== Bacillus subtilis speA, Arginine decarboxylase ==

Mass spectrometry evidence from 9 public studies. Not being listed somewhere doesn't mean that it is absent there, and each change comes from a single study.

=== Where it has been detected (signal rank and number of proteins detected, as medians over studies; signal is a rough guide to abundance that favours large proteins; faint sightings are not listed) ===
  cultured cells | #540 of 1700 (5 studies, 450 to 850)
  spores | #650 of 1500 (2 studies, 600 to 700)
  pellicle biofilm | #990 of 2500 (1 study)
  spores and germinating cells | #840 of 1500 (1 study)

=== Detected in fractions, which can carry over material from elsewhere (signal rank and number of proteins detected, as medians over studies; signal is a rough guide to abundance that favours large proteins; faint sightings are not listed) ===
  cultured cells, soluble fraction | #380 of 1700 (1 study)

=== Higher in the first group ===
  Bacillus subtilis 168 cells grown in LB | ymcA deletion vs wild type, late exponential phase | 2.6× (n=4)
  Bacillus subtilis 168 cells grown in LB | ymcA deletion vs (p)ppGpp0 parent, late exponential phase | 2.6× (n=4)

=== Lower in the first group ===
  Bacillus subtilis PY79 wild-type cells | 3% ethanol (60 min) vs untreated | 1.5× (n=3)
  Bacillus subtilis PY79 cells with clean deletion of rsbRA-rsbS and all other stressosome components | 3% ethanol (60 min) vs untreated, in stressosome deletion strain | 1.9× (n=3)
  Bacillus subtilis PY79 cells with stop codons in rsbRA and rsbS and deletion of other stressosome components | 3% ethanol (60 min) vs untreated, in rsbRA/rsbS stop-codon strain | 1.9× (n=3)
  Bacillus subtilis cultures grown in LB medium at 37 °C | 60 min at 54 °C vs before heat shock, wild type | 2.5× (n=3)
  Bacillus subtilis cultures grown in LB medium at 37 °C | 60 min at 54 °C vs before heat shock, ymcA deletion | 1.9× (n=3)
  Bacillus subtilis 168 cells grown in LB | transition phase vs late exponential phase, wild type | 1.9× (n=4)
  pellicle biofilm of Bacillus subtilis NCIB 3610 | 20 h vs 8 h of biofilm growth | 2.8× (n=3)
  pellicle biofilm of Bacillus subtilis NCIB 3610 | 32 h vs 8 h of biofilm growth | 3.8× (n=3)